Sus scrofa DNAJB1 – DnaJ heat shock protein family (Hsp40) member B1

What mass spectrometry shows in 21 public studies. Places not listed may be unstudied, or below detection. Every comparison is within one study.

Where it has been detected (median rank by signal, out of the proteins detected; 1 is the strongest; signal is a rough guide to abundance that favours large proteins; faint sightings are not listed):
endometrium: rank 630 of 5100 (1 study)
pancreatic ductal organoids: rank 1000 of 8300 (1 study)
jejunum: rank 780 of 3500 (1 study)
duodenum: rank 820 of 3500 (1 study)
ileum: rank 810 of 3300 (1 study)
anterior pituitary cells: rank 1100 of 6400 (1 study)
stomach pylorus: rank 890 of 3000 (1 study)
cerebral cortex: rank 1100 of 4600 (1 study)
stomach fundus: rank 830 of 2400 (1 study)
longissimus dorsi muscle: rank 1200 of 5100 (1 study)
cecum: rank 1100 of 3500 (1 study)
pancreas: rank 1500 of 6500 (2 studies)
peripheral blood mononuclear cells: rank 1000 of 2800 (1 study)
caudate nucleus: rank 1400 of 5100 (1 study)
distal colon: rank 1300 of 3200 (1 study)
granulosa cells: rank 1300 of 3100 (1 study)
liver: rank 1900 of 5600 (1 study)
IPEC-J2 cells (Sus scrofa with Salmonella enterica): rank 1200 of 2100 (1 study)
lung: rank 1800 of 4200 (2 studies, 1500 to 2100)
oocytes: rank 1200 of 1700 (1 study)
pituitary gland: rank 2300 of 6400 (1 study)
IPEC-J2 cells: rank 1400 of 2000 (1 study)
airway leukocytes: rank 1600 of 2400 (1 study)
kidney: rank 2000 of 3300 (1 study)
lung upper lobe: rank 1900 of 2900 (1 study)
lung: rank 2400 of 4600 (1 study)
lung lower lobe: rank 2200 of 3200 (1 study)
proximal colon: rank 2400 of 3500 (1 study)
right atrium: rank 3000 of 5200 (1 study)
right ventricle: rank 3100 of 5000 (1 study)
left atrium: rank 3200 of 5200 (1 study)
left ventricle: rank 3300 of 5000 (1 study)

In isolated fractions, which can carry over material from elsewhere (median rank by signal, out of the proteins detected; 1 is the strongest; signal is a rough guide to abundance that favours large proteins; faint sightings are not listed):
breast, decellularized extracellular matrix: rank 380 of 1300 (1 study)

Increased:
6 months vs 0 months old, large-body Lijiang pigs — longissimus dorsi muscle of large-body Lijiang pigs — 1.7-fold (n=3)
6 months vs 0 months old, small-body Lijiang pigs — longissimus dorsi muscle of small-body Lijiang pigs — 1.8-fold (n=3)